**Xenopus tropicalis aldh16a1, Aldehyde dehydrogenase 16 family member A1**

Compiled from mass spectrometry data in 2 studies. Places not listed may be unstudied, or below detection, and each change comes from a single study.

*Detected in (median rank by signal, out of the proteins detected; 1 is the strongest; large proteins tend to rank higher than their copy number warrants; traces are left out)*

• embryo	#670 of 1900 (1 study)
• toe tip with claw	#1300 of 2100 (1 study)
• toe tip	#1500 of 2300 (1 study)